Title: Homo sapiens Protein tyrosine phosphatase type IVA 1 (PTP4A1) [Q93096]

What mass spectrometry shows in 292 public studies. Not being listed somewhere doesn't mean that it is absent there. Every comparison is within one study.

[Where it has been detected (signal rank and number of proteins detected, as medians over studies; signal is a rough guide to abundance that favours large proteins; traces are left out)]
iPSC-derived dopaminergic neurons	rank 480 of 8800 (1 study)
H4 neuroglioma cells	rank 680 of 3500 (1 study)
RERF-LC-KJ cells	rank 890 of 3300 (1 study)
parietal cortex	rank 1200 of 3700 (1 study)
KM12C cells	rank 1800 of 6800 (1 study)
Ishikawa cells	rank 1900 of 6800 (1 study)
temporal cortex	rank 1700 of 5300 (1 study)
iPSC-derived cortical neurons	rank 1700 of 4600 (1 study)
SW620 cells	rank 2200 of 6800 (1 study)
HFE145 cells	rank 1300 of 2400 (1 study)
ovarian tumor	rank 2500 of 8900 (1 study)
KM12SM cells	rank 2200 of 6700 (1 study)
Huh7 cells (Homo sapiens with MERS coronavirus)	rank 2300 of 6900 (1 study)
temporal lobe	rank 1700 of 3800 (1 study)
VL-17A cells	rank 2200 of 6100 (1 study)
MKN45 cells	rank 1400 of 2400 (1 study)
Huh7 cells (Homo sapiens with SARS coronavirus)	rank 2300 of 6500 (1 study)
choroid plexus organoids	rank 2300 of 6300 (1 study)
MEG-01 cells	rank 2500 of 7400 (1 study)
HT-29 cells	rank 2200 of 5600 (2 studies, 1700 to 2800)
HEL cells	rank 2300 of 5500 (1 study)
K562 cells	rank 2600 of 7000 (5 studies, 1200 to 4900)
iPSC-derived neurons	rank 2600 of 6900 (3 studies, 2400 to 3800)
EBC-1 cells	rank 2600 of 7100 (1 study)
NCI-H660 cells	rank 3000 of 9500 (1 study)
GSC456 glioblastoma stem cells	rank 2600 of 7000 (1 study)
occipital cortex	rank 2000 of 3800 (1 study)
colon cancer cells	rank 2500 of 6100 (1 study)
ABC-1 cells	rank 1800 of 3300 (1 study)
A549 cells (Homo sapiens with Influenza A virus)	rank 2700 of 7100 (2 studies, 2600 to 2800)
frontal cortex	rank 2000 of 3700 (1 study)
BE(2)-C cells	rank 2800 of 7400 (1 study)
NCI-H2030 cells	rank 2400 of 5600 (2 studies, 2400 to 2500)
MCF7 cells	rank 2600 of 6100 (10 studies, middle half 2300 to 2800)
colorectal tumor	rank 3300 of 10000 (1 study)
Huh7 cells	rank 2800 of 7300 (8 studies, middle half 2300 to 3800)
HFFF-TERT fibroblasts (Homo sapiens with human cytomegalovirus)	rank 2500 of 5800 (1 study)
MKL-1 cells (Homo sapiens with Merkel cell polyomavirus)	rank 2100 of 3900 (1 study)
H460 cells	rank 2700 of 6500 (1 study)
glioma stem cells	rank 2500 of 5300 (2 studies, 2300 to 2700)
LNCaP cells	rank 3000 of 7700 (2 studies, 2500 to 3600)
medulloblastoma	rank 3100 of 8200 (1 study)
medulloblastoma tumor	rank 3200 of 8300 (1 study)
QBI-293 cells	rank 2900 of 7000 (1 study)
coronary artery smooth muscle cells	rank 2100 of 3400 (1 study)
Calu-3 cells (Homo sapiens with Severe acute respiratory syndrome coronavirus 2)	rank 3100 of 7500 (2 studies, 2900 to 3200)
HepG2 cells	rank 3000 of 7200 (15 studies, middle half 2900 to 3500)
KM12 cells	rank 2900 of 6700 (1 study)
brain	rank 2300 of 4300 (2 studies, 1600 to 3100)
A549 cells	rank 3000 of 6900 (13 studies, middle half 2700 to 3600)
induced neurons	rank 3200 of 7600 (3 studies, 2200 to 4200)
HD-MB03 cells	rank 2400 of 4300 (2 studies, 1400 to 3400)
craniopharyngioma	rank 2600 of 5300 (1 study)
prostate cancer cells	rank 3600 of 9600 (1 study)
patient-derived tumoroids	rank 3000 of 6600 (1 study)
ARPE-19 cells	rank 3000 of 6600 (2 studies, 2600 to 3400)
articular chondrocytes	rank 3100 of 7200 (1 study)
VCaP cells	rank 3100 of 7100 (1 study)
MCF7-TR cells	rank 2100 of 3100 (1 study)
WaGa cells (Homo sapiens with Merkel cell polyomavirus)	rank 2300 of 4000 (1 study)
MCF10A cells	rank 3200 of 7400 (3 studies, 2700 to 6100)
aortic smooth muscle cells	rank 2700 of 5300 (1 study)
PC-3 cells	rank 3100 of 6900 (5 studies, 1900 to 3500)
22Rv1 cells	rank 2700 of 5100 (3 studies, 1800 to 3800)
HT-1080 cells	rank 3500 of 8900 (1 study)
HEK293T cells	rank 3300 of 7500 (10 studies, middle half 2300 to 4400)
kidney	rank 2500 of 4500 (1 study)
fibroblasts (Homo sapiens with Human betaherpesvirus 5)	rank 3200 of 6900 (1 study)
liver	rank 2700 of 5100 (7 studies, 2100 to 5100)
foreskin fibroblasts	rank 3600 of 9000 (1 study)
pheochromocytoma cells	rank 2300 of 3600 (1 study)
liver metastasis	rank 3200 of 7000 (1 study)
cervical squamous cell carcinoma cells	rank 3100 of 6300 (1 study)
cortical organoids	rank 2700 of 4900 (1 study)
A549 cells (Homo sapiens with Severe acute respiratory syndrome coronavirus 2)	rank 2900 of 5500 (2 studies, 2300 to 3500)
induced pluripotent stem cells	rank 3500 of 7900 (4 studies, 3000 to 4300)
HEK293 cells	rank 3300 of 7200 (17 studies, middle half 2700 to 4000)
skin tumor	rank 3200 of 6500 (1 study)
trophoblast stem cells	rank 2800 of 5200 (2 studies, 2800 to 2900)
SeAx cells	rank 2300 of 3500 (1 study)
embryonic stem cells	rank 3800 of 9300 (2 studies, 3300 to 4300)
SH-SY5Y cells	rank 3600 of 8400 (5 studies, 2700 to 5300)
N/TERT-1 keratinocytes	rank 3300 of 6900 (1 study)
MDA-MB-231 cells	rank 2800 of 4900 (8 studies, middle half 2400 to 3400)
cardiac endothelial cells	rank 3700 of 8400 (1 study)
renal proximal tubular epithelial cells (Homo sapiens with BK polyomavirus)	rank 3200 of 6400 (1 study)
breast tumor	rank 3300 of 6700 (1 study)
carotid atherosclerotic plaque	rank 2700 of 4400 (1 study)
rectal cancer	rank 2600 of 4000 (1 study)
A375 cells	rank 3100 of 5600 (4 studies, 2600 to 5000)
Hs 578T cells	rank 3000 of 5500 (1 study)
endothelial colony forming cells	rank 3800 of 8300 (1 study)
renal proximal tubular epithelial cells	rank 3300 of 6400 (1 study)
Merkel cell carcinoma xenograft tumor (Homo sapiens with Mus musculus)	rank 4300 of 11000 (1 study)
HAP1 cells	rank 3600 of 7200 (3 studies, 3100 to 4000)
MIA PaCa-2 cells	rank 3400 of 6400 (2 studies, 3100 to 3700)
low-grade serous ovarian carcinoma cell lines	rank 3100 of 5500 (1 study)
colon goblet cells	rank 3500 of 6800 (1 study)
blood outgrowth endothelial cells	rank 3900 of 8300 (1 study)
embryoid bodies	rank 4100 of 9000 (1 study)
fibroblasts	rank 3600 of 7000 (2 studies, 2300 to 4800)
KM12L4a cells	rank 3200 of 5600 (1 study)
A375R cells	rank 3200 of 5600 (1 study)
HUVEC	rank 4000 of 8500 (1 study)
THP-1 cells	rank 3400 of 6000 (3 studies, 2700 to 4400)
THP-1 macrophages	rank 3200 of 5600 (1 study)
A549-hACE2 cells	rank 3600 of 6700 (1 study)
SW480 cells	rank 3600 of 6900 (3 studies, 2800 to 5800)
colorectal cancer organoids	rank 3500 of 6400 (1 study)
aortic endothelial cells	rank 4100 of 8600 (1 study)
NCI-H292 cells	rank 3400 of 6000 (1 study)
BT-549 cells	rank 3800 of 7500 (1 study)
A549-hACE2 cells (Homo sapiens with Severe acute respiratory syndrome coronavirus 2)	rank 3600 of 6700 (1 study)
T47D cells	rank 3100 of 4800 (1 study)
melanoma cells	rank 3900 of 7400 (1 study)
iPSC-derived astrocytes	rank 3700 of 6800 (3 studies, 3000 to 4700)
SK-MEL-28 cells	rank 4700 of 11000 (1 study)
LS180 cells	rank 4700 of 11000 (1 study)
HFFF-TERT fibroblasts (Homo sapiens with Human betaherpesvirus 5)	rank 3800 of 7000 (2 studies, 3100 to 4400)
liver endothelial cells	rank 4200 of 8400 (1 study)
substantia nigra	rank 3300 of 5200 (1 study)
cultured cancer cells	rank 4200 of 8300 (1 study)
OV231 cells	rank 3900 of 7200 (1 study)
iPSC-derived midbrain dopaminergic neurons	rank 3800 of 6800 (2 studies, 3100 to 4400)
kidney endothelial cells	rank 4200 of 8500 (1 study)
A549 cells (Homo sapiens with Simian adenovirus Y25 with Severe acute respiratory syndrome coronavirus 2)	rank 3700 of 6400 (1 study)
HCT116 cells	rank 3900 of 7200 (9 studies, middle half 3800 to 5500)
myotubes	rank 3200 of 4800 (1 study)
PANC-1 cells	rank 4000 of 7500 (2 studies, 3700 to 4400)
dermal fibroblasts	rank 3600 of 5800 (4 studies, 2000 to 5200)
MDA-MB-468 cells	rank 4400 of 8800 (2 studies, 3300 to 5500)
LGG275 astrocytoma cells	rank 3400 of 5300 (1 study)
induced hepatocytes	rank 3600 of 5900 (1 study)
bile duct	rank 3200 of 4600 (1 study)
NCI-H23 cells	rank 3700 of 6100 (2 studies, 2100 to 5200)
iPSC-derived astrocytes (Homo sapiens with JC polyomavirus)	rank 4100 of 7600 (1 study)
MM.1S cells	rank 3500 of 5400 (3 studies, 3200 to 4300)
A549-ACE2 cells (Homo sapiens with Severe acute respiratory syndrome coronavirus 2)	rank 3300 of 4800 (1 study)
1321N1 cells	rank 5000 of 11000 (1 study)
iPSC-derived macrophages	rank 4100 of 7200 (2 studies, 2700 to 5600)
GP2d cells	rank 3800 of 6200 (1 study)
MelJuSo cells	rank 4000 of 6700 (1 study)
T-REx-293 cells	rank 4100 of 7100 (2 studies, 2800 to 5500)
lung	rank 4200 of 7300 (2 studies, 2500 to 6000)
lung endothelial cells	rank 4600 of 8500 (1 study)
SaOS-2 cells	rank 4200 of 7000 (1 study)
neural stem cells	rank 4600 of 8400 (2 studies, 2500 to 6700)
SK-MEL-2 cells	rank 4100 of 6600 (1 study)
brain endothelial cells	rank 4700 of 8500 (1 study)
LP-1 cells	rank 4700 of 8100 (1 study)
SNU-C5 cells (Homo sapiens with Escherichia coli)	rank 5000 of 9100 (1 study)
SNU-C5 cells	rank 4700 of 8000 (1 study)
A431 cells	rank 4700 of 8000 (2 studies, 4200 to 5200)
intestinal organoid monolayers (Homo sapiens with microbial community)	rank 4200 of 6300 (1 study)
A549-ACE2 cells (Homo sapiens with Severe acute respiratory syndrome-related coronavirus)	rank 4000 of 5700 (1 study)
adrenal gland	rank 4200 of 6300 (1 study)
BLM cells	rank 4700 of 7700 (1 study)
MEL202 R625G-DEG cells	rank 4800 of 7900 (1 study)
trophectoderm-like cells	rank 5000 of 8600 (1 study)
Hep3B2.1-7 cells	rank 4400 of 6600 (1 study)
SUM159PT cells	rank 4600 of 7200 (1 study)
OPM-2 cells	rank 5000 of 8100 (1 study)
OVCAR-3 cells	rank 4800 of 7300 (1 study)
MAST109 cells	rank 5200 of 8700 (1 study)
NB1 cells	rank 5200 of 8300 (2 studies, 4000 to 6400)
IMR-90 cells	rank 4900 of 7500 (1 study)
SK-MEL-147 cells	rank 5100 of 8000 (1 study)
fibroblasts (Homo sapiens with Murine respirovirus)	rank 4900 of 7300 (1 study)
HMy2.C1R cells	rank 5100 of 7700 (1 study)
NCI-H1975 cells	rank 5200 of 7900 (1 study)
LPS141 cells	rank 5300 of 8200 (1 study)
head and neck squamous cell carcinoma tumor	rank 5600 of 9200 (1 study)
Mast97 cells	rank 5500 of 8700 (1 study)
H441 cells	rank 5200 of 7600 (1 study)
KCNR cells	rank 5600 of 8700 (1 study)
prefrontal cortex	rank 5500 of 8500 (1 study)
D283 Med cells	rank 6300 of 9600 (1 study)
SW1463 cells	rank 6000 of 8600 (1 study)

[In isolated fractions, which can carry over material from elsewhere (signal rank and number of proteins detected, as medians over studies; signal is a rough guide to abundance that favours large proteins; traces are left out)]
NB-EBC1 cells, plasma membrane	rank 780 of 5000 (1 study)
SH-SY5Y cells, plasma membrane	rank 1000 of 4600 (1 study)
neuroblastoma xenograft, plasma membrane	rank 1100 of 4300 (1 study)
SK-N-BE(2)-C cells, plasma membrane	rank 1300 of 4900 (1 study)
NBL-S cells, plasma membrane	rank 1300 of 4800 (1 study)
SK-N-AS cells, plasma membrane	rank 1300 of 4400 (1 study)

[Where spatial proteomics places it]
plasma membrane	Flp-In 293 cells, HEK293 cells, SGBS preadipocytes, iNeurons, A549 cells

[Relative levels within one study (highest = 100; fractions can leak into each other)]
SUM185PE cells 100, HCC1599 cells 46, HCC1937 cells 36, BT-549 cells 35, down to MDA-MB-453 cells 23
SK-MEL-3 cells 100, SK-MEL-1 cells 87, SH-4 cells 79, G-361 cells 48, down to A375 cells 37
380 cells 100, TMD5 cells 85, COG-LL-394h cells 83, HPB-ALL cells 83, down to KARPAS-45 cells 28
Caco-2 cells membranes 100, PNT2 cells membranes 9
NCI-H2030 cells 100, MCF7 cells 71, SK-MEL-2 cells 54, BLM cells 26, down to Jurkat cells 15

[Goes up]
human 22Rv1 prostate cancer cells | long-term zinc treatment vs untreated | 4.1× (n=3)
human A431 epidermoid carcinoma cells | gefitinib (48 h) vs untreated, both with control siRNA | 1.4× (n=3)
human AC16 cardiomyocyte cell line cells | shRPL3 with RPL3L expression vs parental RPL3-expressing cells, both with doxycycline for 8 days | 1.5× (n=3)
human ASC/TERT1 adipose-derived mesenchymal stem cells carrying an empty vector | osteogenic induction for 14 days vs growth medium (day 0), mock control cells | 2.6× (n=3)
differentiated epithelial cells of human colon organoids grown in vitro vs stem cells of human colon organoids grown in vitro | differentiated cells vs stem cells | 1.7× (n=3)
primary human coronary artery endothelial cells cultured for 7 days | 1% O2 vs 20% O2 for 7 days | 1.9× (n=5)
human neural stem cells differentiated in culture for 14 days vs human neural stem cells in culture | 14 days of differentiation (PBS) vs undifferentiated | 1.6× (n=3)
human DU145 prostate cancer cells | GC7 vs untreated | 2× (n=3)
embryoid bodies differentiated from human HS980 embryonic stem cells vs human HS980 embryonic stem cells | embryoid body differentiation vs undifferentiated stem cells | 1.5× (n=3)
human HEK293 cells grown on galactose medium | HA-tagged Orf9b expression vs mock, in wild-type cells | quantified only in WT Orf9b (n=4)
human HEK293 wild-type cells | hypoxia (1% O2, 1 week) vs normoxia (21% O2) | 2.2× (n=3)
human HEK293T cells | cysteine-free medium vs complete medium (24 h) | 1.6× (n=4)
human HEK293T cells | 10-fold excess cysteine vs complete medium (24 h) | 1.6× (n=4)
human HEK293T cells | MG132 vs DMSO in complete medium | 1.7× (n=4)
human HEK293T cells | MG132 vs DMSO in cysteine-free medium | 2.8× (n=4)
human HMC3 microglial cells | narciclasine (24 h) vs DMSO | 1.6× (n=3)
human Huh7 hepatoma cells | 10 mM FAC vs untreated | 2.4× (n=4)
human Huh7 hepatoma cells | 10 mM FAC with copper vs untreated | 3.3× (n=4)
human Huh7.5 hepatoma cells transduced with lentivirus | Zika virus infection vs mock, in empty-vector control cells | 1.8× (n=4)
human Huh7.5 hepatoma cells transduced with lentivirus | dengue virus 2 infection vs mock, in empty-vector control cells | 2.5× (n=5)
proliferative early-passage human IMR90 lung fibroblasts | Inflachromene (5 days) vs untreated | 1.6× (n=3)
human hiPSC-derived Ngn2-induced neurons vs human hiPSCs | Ngn2-induced neurons (18 days) vs hiPSCs | 2.4× (n=2)
H9 human embryonic stem cells differentiating into induced neurons by NGN2 induction | day 2 vs day 0 of neuronal differentiation | 2.1× (n=2)
H9 human embryonic stem cells differentiating into induced neurons by NGN2 induction | day 4 vs day 0 of neuronal differentiation | 3.3× (n=2)
H9 human embryonic stem cells differentiating into induced neurons by NGN2 induction | day 6 vs day 0 of neuronal differentiation | 3.3× (n=2)
H9 human embryonic stem cells differentiating into induced neurons by NGN2 induction | day 8 vs day 0 of neuronal differentiation | 1.6× (n=2); this study has 2 more such comparisons
human iPSC-derived cells carrying doxycycline-inducible NGN2, cultured feeder-free | day 7 of neuronal induction vs undifferentiated iPSCs | 8.7× (n=3)
human iPSC-derived cells carrying doxycycline-inducible NGN2, cultured feeder-free | day 14 of neuronal induction vs undifferentiated iPSCs | 12× (n=3)
human KOLF2.1J iPSCs differentiated into neurons in culture | day 7 of neuronal differentiation vs undifferentiated iPSCs | 6.1× (n=5)
human KOLF2.1J iPSCs differentiated into neurons in culture | day 10 of neuronal differentiation vs undifferentiated iPSCs | 6.5× (n=5)
human KOLF2.1J iPSCs differentiated into neurons in culture | day 14 of neuronal differentiation vs undifferentiated iPSCs | 8.7× (n=5)
human KOLF2.1J iPSCs differentiated into neurons in culture | day 21 of neuronal differentiation vs undifferentiated iPSCs | 10× (n=5)
human KOLF2.1J iPSCs differentiated into neurons in culture | day 28 of neuronal differentiation vs undifferentiated iPSCs | 12× (n=5)
human Ff-I01 iPSCs differentiated into hepatocyte-like cells in 2D culture | day 7 of differentiation vs day 0 iPSCs | 1.4× (n=3)
human Ff-I01 iPSCs differentiated into hepatocyte-like cells in 2D culture | day 9 of differentiation vs day 0 iPSCs | 2.3× (n=3)
human Ff-I01 iPSCs differentiated into hepatocyte-like cells in 2D culture | day 11 of differentiation vs day 0 iPSCs | 3.8× (n=3)
human Ff-I01 iPSCs differentiated into hepatocyte-like cells in 2D culture | day 13 of differentiation vs day 0 iPSCs | 6.4× (n=3); this study has 2 more such comparisons
human LUHMES cells differentiated towards neurons in culture | day 15 of differentiation vs day 0, wild type | 1.9× (n=3)
IL-2 expanded human MAIT cells isolated from blood and cultured | stimulation (anti-CD3/CD28, IL-12, IL-18, 18 h) vs IL-2 only | 1.7× (n=4)
human MDA-MB-231 triple-negative breast cancer cells | TR-57 (150 nM, 48 h) vs DMSO vehicle | 1.5× (n=11)
human MIA PaCa-2 pancreatic cancer cells | JPH203 vs untreated | 1.5× (n=3)
human NCI-H1944 lung adenocarcinoma cells | IFN-γ (48 h) vs no IFN-γ, both with negative control siRNA | 2.2× (n=3)
human PaTu-8902 pancreatic cancer cells | 5 uM brequinar (7 days) vs DMSO | 1.7× (n=3)
in vitro differentiated human SGBS adipocytes | 10 µM TBBPA vs DMSO (8 days) | 1.6× (n=4)
extracellular vesicles from human U266 multiple myeloma cells vs extracellular vesicles from human MM.1s multiple myeloma cells | U266 EVs vs MM.1s EVs | 4.3× (n=3)

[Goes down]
human A375 melanoma cells | A922500 (DGAT1 inhibitor, 72 h) vs untreated | 1.8× (n=3)
human A673 Ewing sarcoma cells | 3D culture vs 2D adherent culture, control shGFP cells | 1.7× (n=3)
human BT474 breast cancer cells | 20 µM E2 vs untreated | 4.1× (n=4)
extracellular vesicles isolated from the interstitium of human colon tissue | colon tumour vs non-tumour mucosa | 2.3× (n=10)
human gingival fibroblasts cultured in vitro | HSV-1 infection 36 h vs 0 h | 1.7× (n=3)
human gingival fibroblasts cultured in vitro | HSV-1 infection 48 h vs 0 h | 2.1× (n=3)
human gingival fibroblasts cultured in vitro | HSV-1 infection 72 h vs 0 h | 2× (n=3)
human HEK293T cells | chronic heat stress 39 °C for 1 day vs 37 °C, wild type | 1.5× (n=3)
human HEK293T cells | chronic heat stress 39 °C for 4 days vs 37 °C, wild type | 3.2× (n=3)
human HEK293T cells | chronic heat stress 39 °C for 1 day vs 37 °C, Hsp90α knockout | 1.6× (n=3)
human HEK293T cells | chronic heat stress 39 °C for 1 day vs 37 °C, Hsp90β knockout | 1.7× (n=3)
human HepG2 hepatoma cells | acetaminophen plus interleukin-6 vs interleukin-6 alone | 1.6× (n=3)
human IMR90 lung fibroblasts | replicative senescent vs proliferative cells | 1.7× (n=4)
human iPSC-derived (KOLF2.1J) neurons differentiated for 21 days | HSV-1 (MOI 0.1, 5 days) vs mock infection | 1.6× (n=3)
human iPSC-derived (KOLF2.1J) neurons differentiated for 21 days | HSV-1 (MOI 1, 5 days) vs mock infection | 1.9× (n=3)
human MCF-7 breast cancer cells FACS-sorted from 3D spheroids | co-culture with neural progenitor cells vs spheroids alone | 1.3× (n=4)
human MCF7 breast cancer cells | long-term estrogen-deprived (LTED) vs parental, both serum-starved and unstimulated | 1.8× (n=3)
human MDA-MB-231 breast cancer cells | CD44 siRNA knockdown vs control | 1.4× (n=3)
primary human myotubes differentiated in culture from skeletal muscle myoblasts in serum-free medium | IGF1 supplementation vs none, day 9 of differentiation | 1.8× (n=4)
human OMM2.5 uveal melanoma cells expressing Cas9 with a doxycycline-inducible CDS2 sgRNA | doxycycline-induced CDS2 knockout vs DMSO vehicle | 1.6× (n=3)
human U251 glioblastoma cells under continuous temozolomide treatment | temozolomide for 6 days vs untreated | 2.2× (n=5)

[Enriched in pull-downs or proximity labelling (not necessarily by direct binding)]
anti-HA pull-downs from human A549 cells expressing HA-tagged viral proteins | HA-SARS-CoV-2 ORF3 pull-down vs control pull-down | quantified only in SARS2 ORF3 (n=4)
anti-FLAG pull-downs from human cells expressing FLAG-tagged constructs | RP11-433J24.5 microprotein pull-down vs FLAG control | quantified only in RP11-433J24.5 bait (n=3)
farnesyl-azide pull-downs from human NCI-H2009 lung cancer cells | farnesyl-azide labeled pull-down vs unlabeled control | 2.6× (n=3)
farnesyl-azide pull-downs from human NCI-H727 lung cancer cells | farnesyl-azide labeled pull-down vs unlabeled control | 3.4× (n=3)

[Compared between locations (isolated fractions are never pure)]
Homo sapiens | foreskin fibroblasts vs H9 embryonic stem cells | 1.4× higher (n=3)
Homo sapiens | foreskin fibroblasts vs HS980 embryonic stem cells | 1.5× higher (n=3)
Homo sapiens | HepG2 cells vs PH5CH hepatocytes | 1.7× higher (n=3)

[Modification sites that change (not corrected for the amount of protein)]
K126 ubiquitination (diGly remnant on lysine) (A0A0D9SGK2): human SH-SY5Y cells | CCNF knockout vs wild type | 1.9× lower (n=4)